**Caenorhabditis elegans grp-1 (GTP exchange factor for ARFs 1)**

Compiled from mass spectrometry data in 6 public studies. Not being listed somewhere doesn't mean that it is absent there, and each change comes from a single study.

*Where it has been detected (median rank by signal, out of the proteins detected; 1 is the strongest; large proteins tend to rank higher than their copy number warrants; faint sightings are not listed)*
- whole body	no. 3400 of 5800 (2 studies, 3200 to 3600)

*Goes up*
- day 6 vs day 0, wild type, in insoluble protein aggregates from Caenorhabditis elegans: 4.5x (n=3)
- ufd-3 mutant vs wild type, in whole Caenorhabditis elegans worms: 2.3x (n=3)
- day 5 vs day 1 of adulthood, wild type, in whole adult C. elegans worms: 2.2x (n=4)
- adult day 12 vs adult day 2, both control RNAi, in whole adult Caenorhabditis elegans worms fed E. coli HT115: 1.7x (n=5)